# Leucine-rich repeat-containing protein 46 (Lrrc46) in Mus musculus

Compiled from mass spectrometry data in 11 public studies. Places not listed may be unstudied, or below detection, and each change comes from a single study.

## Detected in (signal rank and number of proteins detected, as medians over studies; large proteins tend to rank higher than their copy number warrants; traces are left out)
round spermatids — rank 270 of 6100 (2 studies, 250 to 280)
testis — rank 640 of 4800 (8 studies, middle half 510 to 720)
spermatocytes — rank 4200 of 7000 (1 study)

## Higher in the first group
sorted male germ cells from mouse testis | early pachytene vs zygotene spermatocytes | 2.5× (n=3)

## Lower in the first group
sorted male germ cells from mouse testis | zygotene vs leptotene spermatocytes | 1.6× (n=3)
testis of 11-month-old male mice | human aromatase overexpression (AROM+) vs wild type | 2.3× (n=3)
testis of six-week-old male C57 mice | NHWD870 (4 mg/kg, 3 weeks) vs untreated | 1.9× (n=3)